# 2-(3-amino-3-carboxypropyl)histidine synthase subunit 1 (Dph1) in Mus musculus

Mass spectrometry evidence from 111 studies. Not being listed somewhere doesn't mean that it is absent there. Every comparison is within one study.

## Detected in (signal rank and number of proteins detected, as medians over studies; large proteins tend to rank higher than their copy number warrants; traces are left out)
• pluripotent stem cells  #850 of 7000 (1 study)
• immortalized macrophages  #1800 of 4900 (1 study)
• neuroblastoma tumor  #2500 of 8200 (2 studies, 1600 to 3300)
• MH22a cells  #2600 of 6300 (1 study)
• heart left ventricle  #2400 of 5000 (1 study)
• ML-1 cells  #2900 of 7000 (1 study)
• activated B cells  #3100 of 7800 (2 studies, 3000 to 3200)
• BMA3.1A7 cells  #2900 of 5500 (1 study)
• N9 microglia  #3200 of 6300 (1 study)
• Hepa 1-6 cells  #3200 of 6100 (2 studies, 2900 to 3400)
• IMG microglial cells  #3600 of 7700 (2 studies, 3400 to 3800)
• hippocampal neurons  #3600 of 8000 (1 study)
• NSC-34 cells  #3300 of 6300 (1 study)
• immortalized bone marrow-derived macrophages  #3200 of 5400 (2 studies, 3000 to 3300)
• BV-2 cells  #3600 of 6200 (3 studies, 3400 to 4700)
• CD8+ T cells  #3900 of 7100 (5 studies, 3200 to 4800)
• striatum  #3800 of 7000 (2 studies, 3500 to 4200)
• T cells  #4000 of 7400 (1 study)
• pancreatic epithelial cells  #3400 of 5400 (1 study)
• cytotoxic T cells  #3900 of 6800 (3 studies, 3800 to 4300)
• embryonic stem cells  #3900 of 6700 (6 studies, 3200 to 4400)
• blood progenitor cells  #4400 of 8300 (1 study)
• Ba/F3 cells  #3500 of 5300 (2 studies, 3300 to 3700)
• primary myoblasts  #3800 of 6000 (1 study)
• pancreas  #4300 of 7400 (2 studies, 3500 to 5200)
• thymus  #4500 of 8000 (1 study)
• Th2 cells  #4300 of 7200 (1 study)
• liver  #4100 of 6700 (10 studies, middle half 2800 to 4700)
• ovary  #4500 of 7900 (1 study)
• small intestine  #4200 of 6900 (1 study)
• NIH-3T3 cells  #4200 of 6800 (2 studies, 3900 to 4500)
• RAW264.7 cells  #3900 of 5700 (2 studies, 3500 to 4300)
• cerebral cortex  #4200 of 6800 (1 study)
• bone marrow-derived macrophages  #4700 of 8000 (2 studies, 4100 to 5300)
• B cells  #4400 of 7000 (2 studies, 4300 to 4500)
• embryonic fibroblasts  #4400 of 6900 (7 studies, 2500 to 5700)
• round spermatids  #4600 of 7000 (1 study)
• cortical astrocytes  #4500 of 6500 (1 study)
• brain  #4800 of 7500 (6 studies, 2900 to 6600)
• C2C12 cells  #4800 of 7200 (1 study)
• embryo head  #5000 of 7400 (1 study)
• colon  #5700 of 9400 (2 studies, 5400 to 6000)
• fibroblasts  #5200 of 7900 (1 study)
• B16-F10 cells  #5100 of 7400 (1 study)
• gonadal white adipocytes  #5200 of 7600 (1 study)
• brown adipose tissue  #5400 of 7900 (1 study)
• kidney  #5700 of 8700 (2 studies, 4100 to 7300)
• spinal cord macrophages  #5600 of 8400 (1 study)
• spleen  #5700 of 8300 (5 studies, 5100 to 5800)
• visceral adipose tissue  #5900 of 8700 (1 study)
• testis  #5800 of 8400 (3 studies, 4500 to 5900)
• primary neurons  #6100 of 9200 (1 study)

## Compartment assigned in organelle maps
• cytoplasm  liver

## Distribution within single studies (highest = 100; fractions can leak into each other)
• fractions of neural stem cells: cytosol 100, whole 62, nucleus 21

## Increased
• 8-cell embryo vs 4-cell embryo, in mouse oocytes and preimplantation embryos: quantified only in 8-cell (n=3)
• LPS + IL-4 stimulation vs naive, in primary B cells from mouse lymph nodes, activated in culture: 3.4x (n=3)
• activated vs naive, in primary B cells from mouse lymph nodes: 2.4x (n=3)
• LPS and IL-4 (24 h) vs naive, in CD19+ B cells sorted from lymph nodes of adult C57BL/6 mice: 1.8x (n=3)
• anti-IgM (40 h) vs naive, in B cells purified from lymph nodes of adult C57BL/6 mice: 2x (n=3)
• anti-IgM + anti-CD40 (40 h) vs naive, in B cells purified from lymph nodes of adult C57BL/6 mice: 2.5x (n=3)
• anti-IgM + anti-CD40 + IL-4 (40 h) vs naive, in B cells purified from lymph nodes of adult C57BL/6 mice: 2x (n=3)
• anti-IgM + IL-4 (40 h) vs naive, in B cells purified from lymph nodes of adult C57BL/6 mice: 1.8x (n=3)
• leukemia with heterozygous mutant IL7R vs control pro/pre-B cells, in sorted CD45-intermediate B220-intermediate IgM-negative pro- and pre-B cell precursors from bone marrow of mice: 1.9x (n=3)
• leukemia with homozygous mutant IL7R vs control pro/pre-B cells, in sorted CD45-intermediate B220-intermediate IgM-negative pro- and pre-B cell precursors from bone marrow of mice: 2.1x (n=3)
• CD3/CD28 stimulation for 48 h vs not stimulated, Foxk1 knockout, in CD8+ T cells from wild-type mice: 1.6x (n=4)
• 120 h vs 0 h, in mouse embryonic stem cell-derived gastruloids: 2.1x (n=3)
• hepatocyte-specific Atg7 knockout vs control, in cytoplasmic fraction of livers from 3-month-old C57BL/6 mice: 2.3x
• hepatocyte Atg7 knockout with p62 S351A vs control, in cytoplasmic fraction of livers from 3-month-old C57BL/6 mice: 4.8x
• bleomycin (21 days) vs PBS, in wild type, in lung of adult C57BL/6J mice: 1.3x (n=3)
• beta-cell Vps41 knockout vs floxed control, in pancreatic islets of female mice: 1.8x (n=3)
• cold (5 °C) vs thermoneutral (30 °C), 3 weeks, in subcutaneous white adipose tissue of male C57BL/6J mice: 1.6x (n=5)

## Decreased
• LPS (10 ng/ml, 24 h) vs untreated, in bone marrow-derived macrophages differentiated in vitro with M-CSF from C57BL/6J mice: 1.7x (n=4)
• differentiated (Wnt inhibition, IWP-2) vs crypt-like (Wnt stimulation, CHIR99021), in mini-gut organoids grown in Matrigel from mouse Lgr5+ intestinal stem cells: 1.5x (n=3)
• Neisseria OMVs (50 µg/mL, 24 h) vs PBS, in mouse macrophages in culture: 1.9x (n=3)
• IgE and IL-4 vs untreated, in cultured primary mouse mast cells: 1.8x (n=4)
• postnatal day 5 vs day 2, in oocytes isolated from mouse ovaries: 3.1x (n=6)
• zygotene vs leptotene spermatocytes, in sorted male germ cells from mouse testis: 1.8x (n=3)

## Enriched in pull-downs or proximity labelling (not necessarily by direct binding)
• light irradiation (100 mA) vs no light, in biotin-labeled proteins enriched from mouse cerebellum after in vivo photo-proximity labeling with GRID2 nanobody Nb381-DBF and labeling reagent 3 (Hyd-PEG4-dBt): 2.1x (n=2)

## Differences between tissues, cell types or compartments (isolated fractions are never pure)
• nucleus vs whole cell input, in mouse neural stem cells: 2.9x lower (n=4)
• nucleus vs cytosol, in mouse neural stem cells: 4.8x lower (n=4)

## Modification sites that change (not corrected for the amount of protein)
• S418 phosphorylation (Q5NCQ5): chronic insulin vs untreated, both insulin-stimulated, in mouse 3T3-L1 adipocytes differentiated in culture: 1.5x lower (n=4)
• S418 phosphorylation (Q5NCQ5): EPO vs untreated, wild-type JAK2, in mouse Ba/F3 pro-B cells expressing JAK2: 2.7x lower (n=4)
• S418 phosphorylation (Q5NCQ5): ruxolitinib and EPO vs EPO alone, wild-type JAK2, in mouse Ba/F3 pro-B cells expressing JAK2: 2.4x higher (n=4)
• S418 phosphorylation (Q5NCQ5): 32 °C vs 37 °C, both in 350 mOsm/l medium, in quiescent primary lung fibroblasts from mice, grown to confluence in culture: 1.6x higher (n=2)